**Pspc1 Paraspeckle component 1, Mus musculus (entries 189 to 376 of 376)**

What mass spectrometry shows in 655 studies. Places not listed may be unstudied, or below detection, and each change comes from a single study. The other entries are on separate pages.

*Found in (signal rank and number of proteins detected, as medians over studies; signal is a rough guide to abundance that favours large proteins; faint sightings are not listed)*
* pelvis  no. 2000 of 6100 (1 study)
* colon epithelium (Mus musculus with Citrobacter rodentium)  no. 2000 of 6300 (1 study)
* midbrain  no. 1800 of 5100 (1 study)
* RIL-175 cells  no. 1100 of 1900 (1 study)
* Hepa 1-6 cells  no. 2000 of 6100 (2 studies, 1800 to 2300)
* Pfa1 embryonic fibroblasts  no. 1400 of 2800 (1 study)
* glomerular endothelial cells  no. 1600 of 4000 (1 study)
* tail tendon  no. 1300 of 2300 (1 study)
* ear dermis  no. 1200 of 2000 (1 study)
* heart left ventricle  no. 1800 of 4600 (4 studies, 1300 to 2200)
* forepaw  no. 1600 of 3500 (1 study)
* medial prefrontal cortex  no. 1300 of 2400 (1 study)
* iKras PDAC cells  no. 1900 of 5100 (1 study)
* B16 cells  no. 2000 of 5600 (1 study)
* synovial fluid cells  no. 1500 of 3100 (1 study)
* colon  no. 2100 of 6100 (6 studies, 790 to 5300)
* NSC-34 cells  no. 2200 of 6300 (1 study)
* visceral adipose tissue  no. 2200 of 6300 (2 studies, 1400 to 3000)
* dorsal root ganglion macrophages  no. 1200 of 1900 (1 study)
* large intestine  no. 2300 of 7300 (1 study)
* stomach  no. 2400 of 7700 (3 studies, 1800 to 2500)
* gonadal adipose tissue  no. 2200 of 6400 (1 study)
* spinal cord  no. 1600 of 3300 (5 studies, 940 to 1800)
* reprogrammed hepatocytes  no. 1700 of 3800 (1 study)
* lens  no. 1600 of 3200 (1 study)
* muscle stem cells  no. 2100 of 5900 (2 studies, 1500 to 2700)
* lung tumor-derived cells  no. 1200 of 1800 (1 study)
* AML12 cells  no. 1800 of 4100 (3 studies, 1500 to 2300)
* mesangial cells  no. 1700 of 3500 (1 study)
* CT26 cells  no. 1300 of 2100 (1 study)
* calvaria  no. 1900 of 4600 (1 study)
* bone marrow-derived macrophages  no. 2100 of 5600 (10 studies, middle half 1800 to 2400)
* tenocytes  no. 2200 of 6200 (1 study)
* subcutaneous white adipose tissue  no. 2200 of 6100 (3 studies, 2200 to 3600)
* granulosa cells  no. 1600 of 3200 (1 study)
* blood basophils  no. 1800 of 3700 (1 study)
* MIN6 cells  no. 2200 of 5600 (2 studies, 1900 to 2400)
* pancreatic cancer cells  no. 2500 of 7100 (1 study)
* small intestine epithelium  no. 1900 of 4200 (2 studies, 1600 to 2200)
* skeletal muscle  no. 2400 of 6500 (3 studies, 2000 to 5100)
* colon (Mus musculus with Citrobacter rodentium)  no. 2000 of 4700 (1 study)
* colon epithelial cells  no. 2000 of 4700 (5 studies, 1700 to 2600)
* fetal liver HSPCs  no. 1800 of 3800 (1 study)
* subcutaneous adipose tissue  no. 2300 of 6200 (2 studies, 1800 to 2900)
* back skin dermis  no. 1300 of 1900 (1 study)
* J774A.1 cells  no. 2300 of 5900 (1 study)
* epididymal white adipose tissue  no. 2200 of 5500 (4 studies, 2200 to 2400)
* KP-1 cells  no. 1800 of 3600 (1 study)
* kidney  no. 2300 of 5800 (18 studies, middle half 2000 to 2700)
* liver-recruited macrophages  no. 2100 of 4600 (1 study)
* sciatic nerve  no. 2400 of 6400 (5 studies, 920 to 3100)
* proximal colon  no. 2400 of 5900 (1 study)
* primary hepatocytes  no. 2200 of 4900 (2 studies, 1300 to 3000)
* back skin  no. 1900 of 3600 (1 study)
* TtT/GF cells  no. 1400 of 2000 (1 study)
* glomerulus  no. 2000 of 4200 (5 studies, 1100 to 3600)
* liver sinusoidal endothelial cells  no. 2500 of 6500 (1 study)
* lymph node fibroblastic reticular cells  no. 1700 of 2800 (1 study)
* hepatocytes  no. 2600 of 6600 (3 studies, 1900 to 3000)
* muscle satellite cells  no. 1700 of 2700 (1 study)
* cardiomyocytes  no. 2500 of 5800 (2 studies, 1800 to 3100)
* cortical astrocytes  no. 2600 of 6500 (1 study)
* right atrium  no. 2500 of 5500 (2 studies, 2400 to 2500)
* sublingual gland  no. 2100 of 3900 (1 study)
* cecum  no. 2200 of 4200 (1 study)
* gonadal white adipocytes  no. 2900 of 7600 (1 study)
* adipose tissue  no. 2700 of 6500 (1 study)
* LLC cells  no. 2500 of 5500 (1 study)
* skin  no. 1800 of 2700 (3 studies, 1400 to 1900)
* bone marrow-derived dendritic cells (Mus musculus with Murine coronavirus)  no. 1700 of 2600 (1 study)
* aorta  no. 2300 of 4400 (3 studies, 1700 to 2700)
* KPK cells  no. 2100 of 3700 (1 study)
* 3T3-L1 adipocytes  no. 1900 of 3000 (1 study)
* small intestine  no. 2700 of 6000 (2 studies, 1800 to 3600)
* left atrium  no. 2500 of 5300 (2 studies, 2400 to 2600)
* liver endothelial cells  no. 2200 of 4100 (1 study)
* ileum  no. 2700 of 6100 (1 study)
* pericytes  no. 2500 of 5000 (1 study)
* NCU10K cells  no. 2100 of 3600 (1 study)
* heart  no. 2400 of 4500 (16 studies, middle half 1800 to 3100)
* morula  no. 2300 of 4300 (2 studies, 1500 to 3200)
* distal colon  no. 2800 of 6000 (1 study)
* alveolar macrophages  no. 2400 of 4000 (1 study)
* right ventricle  no. 2600 of 4900 (3 studies, 2500 to 2700)
* liver  no. 2800 of 5700 (47 studies, middle half 2100 to 3200)
* left ventricle  no. 2700 of 4900 (4 studies, 2500 to 3200)
* N9 microglia  no. 3100 of 6300 (1 study)
* glomeruli  no. 3900 of 9700 (1 study)
* soleus muscle  no. 2800 of 4900 (4 studies, 2100 to 3500)
* brown adipose tissue  no. 3100 of 6000 (4 studies, 1900 to 3500)
* mini-oocytes  no. 3400 of 6000 (1 study)
* kidney tubules  no. 3400 of 6100 (2 studies, 3300 to 3600)
* pancreas  no. 4000 of 7400 (2 studies, 3200 to 4800)

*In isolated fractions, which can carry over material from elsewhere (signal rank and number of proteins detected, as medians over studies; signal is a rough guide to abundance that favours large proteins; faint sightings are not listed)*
* brain, pericentric heterochromatin  no. 23 of 2800 (1 study)
* brain, nucleus  no. 45 of 3100 (1 study)
* pachytene/diplotene/diakinesis spermatocytes, chromatin  no. 45 of 2000 (1 study)
* Engelbreth-Holm-Swarm sarcoma, extracellular matrix  no. 88 of 1600 (1 study)
* liver, pericentric heterochromatin  no. 130 of 2100 (1 study)
* Matrigel, extracellular matrix  no. 64 of 460 (1 study)
* embryonic stem cells, nuclear extract  no. 200 of 3200 (2 studies, 140 to 270)
* leptotene/zygotene spermatocytes, chromatin  no. 160 of 1700 (1 study)
* pluripotent stem cells, chromatin  no. 300 of 5600 (1 study)
* epiblast stem cells, chromatin  no. 260 of 4000 (1 study)
* early differentiated embryonic stem cells, chromatin  no. 290 of 4200 (1 study)
* liver, nucleus  no. 260 of 2800 (1 study)
* retina, membranes  no. 360 of 4200 (1 study)
* C2C12 cells, nucleus  no. 430 of 5800 (1 study)
* retina outer nuclear layer, outer nuclear layer  no. 320 of 3200 (1 study)
* embryonic stem cells, chromatin  no. 340 of 3400 (6 studies, 160 to 620)
* RAW264.7 cells, phagosomes  no. 360 of 2800 (1 study)
* iKras PDAC cells, RNA-bound proteins (OOPS interface)  no. 340 of 2200 (1 study)
* embryonic stem cells, nucleus  no. 490 of 4200 (3 studies, 250 to 770)
* Neuro-2a cells, insoluble fraction  no. 230 of 800 (1 study)
* embryonic fibroblasts, chromatin gradient fraction 4  no. 390 of 1900 (1 study)
* cortical neuron soma, soma  no. 690 of 5800 (1 study)
* frontal cortex, synaptosomes  no. 610 of 3100 (1 study)
* stem cells, chromatin  no. 770 of 4300 (1 study)
* cerebral cortex, synaptic fraction  no. 490 of 1700 (1 study)
* kidney, nuclear extract  no. 1000 of 7200 (1 study)
* C2C12 cells, cytoplasm  no. 1100 of 6900 (1 study)
* bone marrow, membranes  no. 1200 of 8500 (1 study)
* lung, nuclear extract  no. 1200 of 7400 (1 study)
* heart left ventricle, soluble fraction  no. 1100 of 5500 (1 study)
* retina photoreceptor segments, photoreceptor segments  no. 810 of 3000 (1 study)
* hippocampus, synaptosomes  no. 840 of 3100 (1 study)
* liver, nuclear extract  no. 1300 of 6500 (1 study)
* bone marrow neutrophils, neutrophil extracellular traps  no. 1100 of 4600 (1 study)
* pancreas, soluble fraction  no. 1100 of 4000 (1 study)
* embryonic stem cells, cytosol  no. 970 of 3300 (1 study)
* bone marrow neutrophils, neutrophil extracellular traps (Mus musculus with SFTS virus)  no. 1200 of 4200 (1 study)
* brain microvessels, microvascular fragments  no. 1800 of 9100 (1 study)
* mesothelial cells, membranes  no. 1600 of 6000 (1 study)
* bone marrow, cytoplasm  no. 1800 of 7300 (1 study)
* hippocampus, cytosol  no. 2000 of 7800 (1 study)
* cerebral cortex, synaptoneurosomes  no. 2600 of 8600 (1 study)

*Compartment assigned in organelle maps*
* nucleolus  kidney, liver
* nucleus  liver, RAW264.7 cells
* nucleus, non-chromatin  E14TG2a cells

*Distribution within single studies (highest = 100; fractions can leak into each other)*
* blastocyst 100, late 2-cell embryo 26, morula 23, 8-cell embryo 23, down to 4-cell embryo 17
* brain pericentric heterochromatin 100, brain nucleus 55, liver pericentric heterochromatin 16, liver nucleus 8
* microglia 100, cultured microglia 26, BV-2 cells 23
* brain 100, kidney 38, liver 35
* brain 100, small intestine 45, liver 45, kidney 42, down to skeletal muscle 19
* dorsal spinal cord 100, dorsal root ganglion 85, paw skin 40, sciatic nerve 27
* fractions of neural stem cells: nucleus 100, whole 20, cytosol 13

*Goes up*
* blastocyst vs full-grown oocyte [blastocysts from C57BL/6J female x PWK/PhJ male mice, cultured in vitro from 8-cell embryos vs full-grown oocytes of C57BL/6J female mice]: quantified only in Blastocyst (n=2)
* Zbed6 knockout vs wild type [C2C12 mouse myoblast cells]: 1.6x
* ZNG1 mutant vs wild type, both with Beng50 [cultured mouse cells with mutant ZNG1 vs cultured mouse cells with wild-type ZNG1]: 1.6x (n=4)
* XO vs XX wild type [female 1.8 XX mouse embryonic stem cells]: 1.7x (n=6)
* 2i + LIF medium vs serum + LIF medium [chromatin purified by SPACE from 46C mouse embryonic stem cells]: 1.9x (n=2)
* Foxn1 overexpression vs GFP control, both in normoxia [cultured mouse keratinocytes co-cultured with dermal fibroblasts]: 1.5x
* unilateral ureteral obstruction vs sham operation [kidney of adult mice]: 2.3x (n=5)
* Apc/Smad4 intestinal cancer cachexia vs wild-type littermates, females [liver of C57BL/6N-background mice]: 1.5x (n=2)
* CDAHFD vs regular chow [liver of mice]: 1.7x (n=6)
* CCl4 vs olive oil control [liver of male C57BL/6 mice]: 1.3x (n=3)
* liver-specific Lonp1 knockout vs wild type [liver of mice]: 2.2x (n=3)
* partial hepatectomy vs control [liver of mice]: 1.5x (n=7)
* Ndufs4 knockout vs non-targeting control [allograft tumors of mouse melanoma cells grown in C57BL/6 mice]: 1.7x (n=4)
* lean-mouse adipocyte EVs (ultracentrifugation) vs vehicle [SILAC heavy-labelled mouse MIN6 insulinoma cells]: 1.8x (n=4)
* obese-mouse adipocyte EVs (ultracentrifugation) vs vehicle [SILAC heavy-labelled mouse MIN6 insulinoma cells]: 1.7x (n=4)
* cerulein-induced acute pancreatitis vs sham [pancreas of mice]: 1.6x (n=6)
* 24 h 2D culture of primary hepatocytes vs whole liver [primary hepatocytes isolated from liver of adult male C57BL/6NTac mice and 2D-cultured vs liver of adult male C57BL/6NTac mice]: 3.7x (n=8)

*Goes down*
* trametinib plus nintedanib (7 days) vs untreated [secreted proteins in concentrated culture supernatant of mouse 9091 pancreatic cancer cells]: 1.6x (n=3)
* LPS + IL-4 stimulation vs naive [primary B cells from mouse lymph nodes, activated in culture]: 1.7x (n=3)
* TLR9 ligand added vs none, in wild-type B cells stimulated with anti-IgM and anti-CD40 [splenic CD23+ B cells from mice, purified and stimulated in vitro]: 1.3x (n=4)
* TLR9 ligand added vs none, in Rock1 knockout B cells stimulated with anti-IgM and anti-CD40 [splenic CD23+ B cells from mice, purified and stimulated in vitro]: 1.3x (n=4)
* Compound 27 Elovl1 inhibitor (5 days) vs vehicle [cytoplasmic fraction of bone marrow cells from INR leukemic mice co-cultured with bone marrow endothelial cells]: 2x (n=3)
* 4 weeks vs 1 week of age [kidney of C57BL/6J mice]: 1.8x (n=10)
* 4 weeks vs 1 week of age [liver of C57BL/6J mice]: 1.7x (n=10)
* postnatal day 15 vs day 10 [oocytes isolated from mouse ovaries]: 3.4x (n=6)
* postnatal day 21 vs day 15 [oocytes isolated from mouse ovaries]: 2.2x (n=6)
* beta-cell Vps41 knockout vs floxed control [pancreatic islets of female mice]: 1.7x (n=3)
* beta-cell Atg7 knockout vs littermate control [islets of Langerhans from young adult mice]: 1.3x (n=3)
* high-fat diet in low responders vs control diet [subcutaneous white adipose tissue of adult male C57BL/6 mice]: 1.7x (n=5)
* Mov10l1 conditional knockout vs littermate control [testes of adult mice]: 1.5x (n=5)

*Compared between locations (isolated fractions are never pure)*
* brain capillary fraction vs whole brain lysate [Mus musculus]: 2.3x higher (n=4)
* GFP-positive interneurons vs GFP-negative cells, both from sham mice [Mus musculus]: 1.7x higher (n=6)
* dentate gyrus granule cells vs CA pyramidal cells [Mus musculus]: 1.6x higher (n=2)
* nuclear extract vs cytosolic fraction [fractions of E14 mouse embryonic stem cells]: 4.2x higher (n=2)
* kidney vs brain [Mus musculus]: 2.6x lower (n=2)
* liver vs brain [Mus musculus]: 2.8x lower (n=2)
* nucleus vs whole cell input [mouse neural stem cells]: 5.1x higher (n=4)
* nucleus vs cytosol [mouse neural stem cells]: 7.4x higher (n=4)
* outer nuclear layer vs photoreceptor segments, in control mice [Mus musculus]: 2.9x higher (n=6)
* TIS vs parental cell lysate [Mus musculus T-cell blasts]: 9.8x lower (n=3)
* exosomes vs parental cell lysate [Mus musculus T-cell blasts]: 3x lower (n=3)
* TIS vs parental cell lysate [Mus musculus T-cell blasts]: 9.6x lower (n=3)
* exosomes vs parental cell lysate [Mus musculus T-cell blasts]: 8.6x lower (n=3)